Title: Acyl-CoA synthetase family member 3 (ACSF3) in Sus scrofa

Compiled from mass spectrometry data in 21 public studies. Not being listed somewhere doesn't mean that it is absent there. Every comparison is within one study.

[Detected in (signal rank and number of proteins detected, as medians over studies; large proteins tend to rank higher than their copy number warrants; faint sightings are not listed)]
  right ventricle; no. 570 of 5000 (1 study)
  left ventricle; no. 620 of 5000 (1 study)
  anterior pituitary cells; no. 720 of 6400 (1 study)
  left atrium; no. 680 of 5200 (1 study)
  kidney; no. 550 of 3300 (1 study)
  right atrium; no. 690 of 5200 (1 study)
  heart; no. 620 of 2400 (1 study)
  heart left ventricle; no. 520 of 1300 (1 study)
  heart; no. 590 of 1400 (1 study)
  caudate nucleus; no. 1300 of 5100 (1 study)
  liver; no. 1200 of 3700 (2 studies, 840 to 1600)
  proximal colon; no. 1200 of 3500 (1 study)
  stomach pylorus; no. 1300 of 3000 (1 study)
  cecum; no. 1400 of 3500 (1 study)
  cerebral cortex; no. 1700 of 4600 (1 study)
  jejunum; no. 1500 of 3500 (1 study)
  distal colon; no. 1400 of 3200 (1 study)
  oocytes; no. 1100 of 1700 (1 study)
  pancreatic ductal organoids; no. 2300 of 8300 (1 study)
  duodenum; no. 1500 of 3500 (1 study)
  granulosa cells; no. 1700 of 3700 (2 studies, 910 to 2400)
  ileum; no. 1700 of 3300 (1 study)
  endometrium; no. 2200 of 5100 (1 study)
  pancreas; no. 2500 of 6500 (2 studies, 1600 to 3400)
  longissimus dorsi muscle; no. 2400 of 5100 (1 study)
  skeletal muscle; no. 2000 of 3000 (1 study)
  pituitary gland; no. 3300 of 6400 (1 study)
  lung; no. 4200 of 6100 (1 study)

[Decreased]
  Duchenne muscular dystrophy model (DMD exon 52 deletion) vs wild type [skeletal muscle (tibialis cranialis) of 3.5-month-old pigs]: 2.1-fold (n=3)